# ugtP (Processive diacylglycerol beta-glucosyltransferase), Bacillus subtilis

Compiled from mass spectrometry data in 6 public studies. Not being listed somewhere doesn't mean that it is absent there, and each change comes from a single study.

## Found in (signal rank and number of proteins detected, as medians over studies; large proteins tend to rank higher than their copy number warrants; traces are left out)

- cultured cells	no. 950 of 1700 (5 studies, 770 to 1200)
- pellicle biofilm	no. 1300 of 2500 (1 study)

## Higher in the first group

- Bacillus subtilis PY79 cells with clean deletion of rsbRA-rsbS and all other stressosome components vs Bacillus subtilis PY79 wild-type cells | stressosome component deletion vs wild type, untreated | 1.6x (n=3)

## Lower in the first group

- Bacillus subtilis PY79 wild-type cells | 3% ethanol (60 min) vs untreated | 2.6x (n=3)
- Bacillus subtilis PY79 cells with clean deletion of rsbRA-rsbS and all other stressosome components | 3% ethanol (60 min) vs untreated, in stressosome deletion strain | 5.5x (n=3)
- Bacillus subtilis PY79 cells with stop codons in rsbRA and rsbS and deletion of other stressosome components | 3% ethanol (60 min) vs untreated, in rsbRA/rsbS stop-codon strain | 6.2x (n=3)
- pellicle biofilm of Bacillus subtilis NCIB 3610 | 20 h vs 8 h of biofilm growth | 3.4x (n=3)
- pellicle biofilm of Bacillus subtilis NCIB 3610 | 32 h vs 8 h of biofilm growth | 4.1x (n=3)